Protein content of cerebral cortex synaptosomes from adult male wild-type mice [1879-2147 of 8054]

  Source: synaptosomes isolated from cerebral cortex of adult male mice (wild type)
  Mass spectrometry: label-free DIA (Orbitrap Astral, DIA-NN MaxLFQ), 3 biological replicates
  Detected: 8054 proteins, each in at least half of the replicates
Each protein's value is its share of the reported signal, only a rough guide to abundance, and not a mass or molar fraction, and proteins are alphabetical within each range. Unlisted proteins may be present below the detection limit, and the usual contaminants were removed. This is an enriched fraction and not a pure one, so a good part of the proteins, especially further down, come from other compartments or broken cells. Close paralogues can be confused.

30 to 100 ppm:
  ATP-binding cassette sub-family D member 3 (Abcd3)
  Phosphatidylserine lipase ABHD16A (Abhd16a)
  Very long-chain specific acyl-CoA dehydrogenase, mitochondrial (Acadvl)
  Malonate--CoA ligase ACSF3, mitochondrial (Acsf3)
  Disintegrin and metalloproteinase domain-containing protein 11 (Adam11)
  Adenylate cyclase type 2 (Adcy2)
  Adenylate cyclase type 9 (Adcy9)
  Adhesion G protein-coupled receptor L3 (Adgrl3)
  Adenylosuccinate lyase (Adsl)
  Aminoacyl tRNA synthase complex-interacting multifunctional protein 1 (Aimp1)
  Adenylate kinase isoenzyme 5 (Ak5)
  1,5-anhydro-D-fructose reductase (Akr1e2)
  Aldehyde dehydrogenase family 3 member A2 (Aldh3a2)
  AMP deaminase 2 (Ampd2)
  Rho GTPase-activating protein 32 (Arhgap32)
  Armadillo repeat-containing protein 6 (Armc6)
  Beta-arrestin-1 (Arrb1)
  Ubiquitin-like modifier-activating enzyme ATG7 (Atg7)
  V-type proton ATPase subunit G 1 (Atp6v1g1)
  Ataxin-10 (Atxn10)
  B-cell receptor-associated protein 29 (Bcap29)
  UPF0696 protein C11orf68 homolog (Bles03)
  Biliverdin reductase A (Blvra)
  Bisphosphoglycerate mutase (Bpgm)
  BRI3-binding protein (Bri3bp)
  Complement C1q subcomponent subunit C (C1qc)
  Voltage-dependent P/Q-type calcium channel subunit alpha-1A (Cacna1a)
  Voltage-dependent R-type calcium channel subunit alpha-1E (Cacna1e)
  Voltage-dependent L-type calcium channel subunit beta-3 (Cacnb3)
  Voltage-dependent calcium channel gamma-2 subunit (Cacng2)
  Calcium/calmodulin-dependent protein kinase kinase 1 (Camkk1)
  Calcium/calmodulin-dependent protein kinase kinase 2 (Camkk2)
  Guided entry of tail-anchored proteins factor CAMLG (Camlg)
  Calpain-5 (Capn5)
  Caprin-1 (Caprin1)
  Cysteine--tRNA ligase, cytoplasmic (Cars1)
  Cerebellin-1 (Cbln1)
  CD180 antigen (Cd180)
  Cyclin-dependent kinase 5 activator 1 (Cdk5r1)
  CUGBP Elav-like family member 2 (Celf2)
  Charged multivesicular body protein 3 (Chmp3)
  Cysteine and histidine-rich domain-containing protein 1 (Chordc1)
  Muscarinic acetylcholine receptor M1 (Chrm1)
  CLIP-associating protein 1 (Clasp1)
  Mitochondrial disaggregase (Clpb)
  Connector enhancer of kinase suppressor of ras 2 (Cnksr2)
  Contactin-3 (Cntn3)
  Coatomer subunit alpha (Copa)
  Coatomer subunit beta (Copb1)
  Copine-1 (Cpne1)
  Copine-4 (Cpne4)
  Palmitoyl thioesterase CPT1C (Cpt1c)
  CREB-regulated transcription coactivator 1 (Crtc1)
  Quinone oxidoreductase-like protein 1 (Cryzl1)
  Cold shock domain-containing protein E1 (Csde1)
  Casein kinase I isoform gamma-1 (Csnk1g1)
  Cortactin-binding protein 2 (Cttnbp2)
  Cullin-2 (Cul2)
  Cullin-5 (Cul5)
  Cytochrome b5 (Cyb5a)
  Ubiquitin carboxyl-terminal hydrolase CYLD (Cyld)
  Disabled homolog 2-interacting protein (Dab2ip)
  Dynactin subunit 4 (Dctn4)
  Aromatic-L-amino-acid decarboxylase (Ddc)
  Probable ATP-dependent RNA helicase DDX6 (Ddx6)
  Density-regulated protein (Denr)
  Disco-interacting protein 2 homolog A (Dip2a)
  DmX-like protein 1 (Dmxl1)
  Dymeclin (Dym)
  Dynein light chain roadblock-type 1 (Dynlrb1)
  Protein EFR3 homolog A (Efr3a)
  Eukaryotic translation initiation factor 5 (Eif5)
  ELMO domain-containing protein 1 (Elmod1)
  Ectonucleoside triphosphate diphosphohydrolase 2 (Entpd2)
  Bifunctional epoxide hydrolase 2 (Ephx2)
  EPM2A-interacting protein 1 (Epm2aip1)
  Epsin-2 (Epn2)
  ERI1 exoribonuclease 3 (Eri3)
  Endoplasmic reticulum resident protein 44 (Erp44)
  Extended synaptotagmin-1 (Esyt1)
  Exocyst complex component 2 (Exoc2)
  Exocyst complex component 7 (Exoc7)
  Fatty acid-binding protein, brain (Fabp7)
  Protein FAM177A1 (Fam177a1)
  Phenylalanine--tRNA ligase alpha subunit (Farsa)
  Phenylalanine--tRNA ligase beta subunit (Farsb)
  Ubiquitin-like FUBI-ribosomal protein eS30 fusion protein (Fau)
  F-BAR domain only protein 2 (Fcho2)
  Farnesyl pyrophosphate synthase (Fdps)
  Four and a half LIM domains protein 1 (Fhl1)
  Glucose-6-phosphate 1-dehydrogenase X (G6pdx)
  Lysosomal alpha-glucosidase (Gaa)
  Trifunctional purine biosynthetic protein adenosine-3 (Gart)
  Glutamine amidotransferase-like class 1 domain-containing protein 1 (Gatd1)
  Non-lysosomal glucosylceramidase (Gba2)
  Glutaryl-CoA dehydrogenase, mitochondrial (Gcdh)
  Glycerophosphodiester phosphodiesterase 1 (Gde1)
  ADP-ribosylation factor-binding protein GGA3 (Gga3)
  Growth hormone-inducible transmembrane protein (Ghitm)
  GMP reductase 2 (Gmpr2)
  GMP synthase [glutamine-hydrolyzing] (Gmps)
  Glucosamine-6-phosphate deaminase 2 (Gnpda2)
  Golgin subfamily A member 7B (GOLGA7B)
  GPI-anchor transamidase component GPAA1 (Gpaa1)
  GRIP1-associated protein 1 (Gripap1)
  Guanylate kinase (Guk1)
  Histone H1.5 (H1-5)
  Potassium/sodium hyperpolarization-activated cyclic nucleotide-gated channel 1 (Hcn1)
  Haloacid dehalogenase-like hydrolase domain-containing protein 3 (Hdhd3)
  Heterogeneous nuclear ribonucleoprotein A/B (Hnrnpab)
  Estradiol 17-beta-dehydrogenase 11 (Hsd17b11)
  (3R)-3-hydroxyacyl-CoA dehydrogenase (Hsd17b8)
  Immunoglobulin superfamily member 21 (Igsf21)
  Immunoglobulin-like domain-containing receptor 2 (Ildr2)
  Inositol polyphosphate-5-phosphatase A (Inpp5a)
  Importin-4 (Ipo4)
  Integrin alpha-M (Itgam)
  Junctional adhesion molecule C (Jam3)
  Voltage-gated potassium channel KCNC1 (Kcnc1)
  Voltage-gated inwardly rectifying potassium channel KCNH7 (Kcnh7)
  BTB/POZ domain-containing protein KCTD8 (Kctd8)
  Kelch-like protein 3 (Klhl3)
  L-2-hydroxyglutarate dehydrogenase, mitochondrial (L2hgdh)
  Leucine-rich repeat LGI family member 3 (Lgi3)
  Endoplasmic reticulum junction formation protein lunapark (Lnpk)
  Acyl-CoA:lysophosphatidylglycerol acyltransferase 1 (Lpgat1)
  Leucine-rich repeat-containing protein 47 (Lrrc47)
  Mitogen-activated protein kinase kinase kinase 4 (Map3k4)
  Mitogen-activated protein kinase kinase kinase kinase 4 (Map4k4)
  MAP6 domain-containing protein 1 (Map6d1)
  E3 ubiquitin-protein ligase MARCHF5 (Marchf5)
  Serine/threonine-protein kinase MARK1 (Mark1)
  Malonyl-CoA-acyl carrier protein transacylase, mitochondrial (Mcat)
  Methylcrotonoyl-CoA carboxylase beta chain, mitochondrial (Mccc2)
  Malignant T-cell-amplified sequence 1 (Mcts1)
  MICOS complex subunit MIC13 (Micos13)
  Malectin (Mlec)
  Mannosyl-oligosaccharide glucosidase (Mogs)
  Mannose-6-phosphate isomerase (Mpi)
  Myosin phosphatase Rho-interacting protein (Mprip)
  Large ribosomal subunit protein uL13m (Mrpl13)
  Large ribosomal subunit protein mL39 (Mrpl39)
  Large ribosomal subunit protein mL65 (Mrps30)
  Ribosome-recycling factor, mitochondrial (Mrrf)
  Mitochondrial fission regulator 1-like (Mtfr1l)
  Mitochondrial transcription rescue factor 1 (Mtres1)
  Major vault protein (Mvp)
  Myeloid-associated differentiation marker (Myadm)
  E3 ubiquitin-protein ligase MYCBP2 (Mycbp2)
  Myeloid-derived growth factor (Mydgf)
  Unconventional myosin-VI (Myo6)
  NEDD8-activating enzyme E1 regulatory subunit (Nae1)
  Alpha-N-acetylgalactosaminidase (Naga)
  Nicotinamide phosphoribosyltransferase (Nampt)
  Nbas
  Nucleolin (Ncl)
  BOS complex subunit NCLN (Ncln)
  Nuclear distribution protein nudE-like 1 (Ndel1)
  Acyl carrier protein, mitochondrial (Ndufab1)
  E3 ubiquitin-protein ligase NEDD4-like (Nedd4l)
  Protein NipSnap homolog 3B (Nipsnap3b)
  Neuroligin 4-like (Nlgn4l)
  Glycylpeptide N-tetradecanoyltransferase 1 (Nmt1)
  BOS complex subunit NOMO1 (Nomo1)
  Non-POU domain-containing octamer-binding protein (Nono)
  Serine/threonine-protein kinase PAK 2 (Pak2)
  Pterin-4-alpha-carbinolamine dehydratase (Pcbd1)
  Phosphoenolpyruvate carboxykinase [GTP], mitochondrial (Pck2)
  [Pyruvate dehydrogenase [acetyl-transferring]]-phosphatase 1, mitochondrial (Pdp1)
  3-phosphoinositide-dependent protein kinase 1 (Pdpk1)
  PEX5-related protein (Pex5l)
  Membrane-associated phosphatidylinositol transfer protein 1 (Pitpnm1)
  Plexin-B2 (Plxnb2)
  Plexin-D1 (Plxnd1)
  Phosphomannomutase 1 (Pmm1)
  Polymerase delta-interacting protein 2 (Poldip2)
  Peptidyl-prolyl cis-trans isomerase F, mitochondrial (Ppif)
  Serine/threonine-protein phosphatase 6 catalytic subunit (Ppp6c)
  Guanine nucleotide-exchange factor SEC12 (Preb)
  Prolyl endopeptidase (Prep)
  Protein arginine N-methyltransferase 1 (Prmt1)
  Phosphoribosyl pyrophosphate synthase-associated protein 1 (Prpsap1)
  Prr36
  PH and SEC7 domain-containing protein 1 (Psd)
  Proteasome activator complex subunit 1 (Psme1)
  Phosphoserine phosphatase (Psph)
  Small ribosomal subunit protein mS39 (Ptcd3)
  Focal adhesion kinase 1 (Ptk2)
  Protein tyrosine phosphatase type IVA 2 (Ptp4a2)
  Tyrosine-protein phosphatase non-receptor type 5 (Ptpn5)
  Glutaminyl-peptide cyclotransferase-like protein (Qpctl)
  Rab11 family-interacting protein 5 (Rab11fip5)
  Ras-related protein Rab-31 (Rab31)
  Rab3 GTPase-activating protein catalytic subunit (Rab3gap1)
  Ras-related protein Rab-4A (Rab4a)
  Rab-like protein 6 (Rabl6)
  Rap guanine nucleotide exchange factor 2 (Rapgef2)
  Retinol dehydrogenase 13 (Rdh13)
  Regulator of G-protein signaling 20 (Rgs20)
  RIMS-binding protein 2 (Rimbp2)
  Ribonuclease inhibitor (Rnh1)
  Large ribosomal subunit protein eL30 (Rpl30)
  Large ribosomal subunit protein eL42 (Rpl36a)
  Ras-related protein R-Ras (Rras)
  Secernin-3 (Scrn3)
  Syndecan-3 (Sdc3)
  SEC14-like protein 2 (Sec14l2)
  Protein transport protein Sec31A (Sec31a)
  Protein transport protein Sec61 subunit alpha isoform 1 (Sec61a1)
  Splicing factor, proline- and glutamine-rich (Sfpq)
  Small glutamine-rich tetratricopeptide repeat-containing protein alpha (Sgta)
  Small glutamine-rich tetratricopeptide repeat-containing protein beta (Sgtb)
  Endophilin-A3 (Sh3gl3)
  Endophilin-B1 (Sh3glb1)
  Protein Shroom2 (Shroom2)
  Monocarboxylate transporter 1 (Slc16a1)
  Solute carrier family 22 member 23 (Slc22a23)
  Sodium/potassium/calcium exchanger 4 (Slc24a4)
  Mitochondrial coenzyme A transporter SLC25A42 (Slc25a42)
  Long-chain fatty acid transport protein 4 (Slc27a4)
  Asc-type amino acid transporter 1 (Slc7a10)
  Protein-lysine N-trimethyltransferase SMYD5 (Smyd5)
  Sorting nexin-3 (Snx3)
  Sorting nexin-4 (Snx4)
  Sorbitol dehydrogenase (Sord)
  Sortilin (Sort1)
  SPRY domain-containing protein 4 (Spryd4)
  Spectrin beta chain, erythrocytic (Sptb)
  SLIT-ROBO Rho GTPase-activating protein 2 (Srgap2)
  Spermidine synthase (Srm)
  Serine/arginine-rich splicing factor 3 (Srsf3)
  Serine/arginine-rich splicing factor 7 (Srsf7)
  Translocon-associated protein subunit delta (Ssr4)
  Syntaxin-binding protein 6 (Stxbp6)
  Synaptotagmin-12 (Syt12)
  Serotransferrin (Tf)
  Protein THEM6 (Them6)
  Thimet oligopeptidase (Thop1)
  Mitochondrial import inner membrane translocase subunit Tim13 (Timm13)
  Mitochondrial import inner membrane translocase subunit Tim22 (Timm22)
  TIP41-like protein (Tiprl)
  Calcium load-activated calcium channel (Tmco1)
  Transmembrane protein 121B (Tmem121b)
  Transportin-3 (Tnpo3)
  Mitochondrial import receptor subunit TOM40B (Tomm40l)
  Tryptophan 5-hydroxylase 2 (Tph2)
  Tropomyosin alpha-4 chain (Tpm4)
  Trafficking protein particle complex subunit 9 (Trappc9)
  E3 ubiquitin-protein ligase TRIM32 (Trim32)
  Elongation factor Ts, mitochondrial (Tsfm)
  Tumor susceptibility gene 101 protein (Tsg101)
  Tubulin gamma-1 chain (Tubg1)
  Ubiquitin-conjugating enzyme E2 K (Ube2k)
  Ubiquilin-1 (Ubqln1)
  Ubiquilin-4 (Ubqln4)
  Netrin receptor UNC5A (Unc5a)
  Cytochrome b-c1 complex subunit 10 (Uqcr11)
  Cytochrome b-c1 complex subunit 6, mitochondrial (Uqcrh)
  Uroporphyrinogen-III synthase (Uros)
  General vesicular transport factor p115 (Uso1)
  Ubiquitin carboxyl-terminal hydrolase 46 (Usp46)
  Ubiquitin carboxyl-terminal hydrolase 7 (Usp7)
  Vinculin (Vcl)
  Vimentin (Vim)
  Vacuolar protein-sorting-associated protein 25 (Vps25)
  Syndetin (Vps50)
  WD repeat and FYVE domain-containing protein 3 (Wdfy3)
  WD repeat-containing protein 26 (Wdr26)
  NEDD4-like E3 ubiquitin-protein ligase WWP2 (Wwp2)